Os02g0621700 (Succinate--CoA ligase [ADP-forming] subunit beta, mitochondrial) in Oryza sativa

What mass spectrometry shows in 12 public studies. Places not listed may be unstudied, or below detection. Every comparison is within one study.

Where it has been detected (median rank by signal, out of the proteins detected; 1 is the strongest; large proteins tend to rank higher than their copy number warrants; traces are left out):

- seedling — rank 92 of 4200 (1 study)
- shoot — rank 150 of 4300 (1 study)
- shoot (Oryza sativa with Rhizoctonia solani) — rank 170 of 4300 (1 study)
- cultured cells — rank 150 of 1900 (1 study)
- leaf — rank 260 of 4500 (8 studies, middle half 160 to 330)
- anther — rank 170 of 1700 (1 study)
- leaf (Oryza sativa with Magnaporthe oryzae) — rank 210 of 2300 (1 study)
- seed — rank 510 of 6000 (1 study)
- leaf (Oryza sativa with Schizotetranychus oryzae) — rank 310 of 510 (1 study)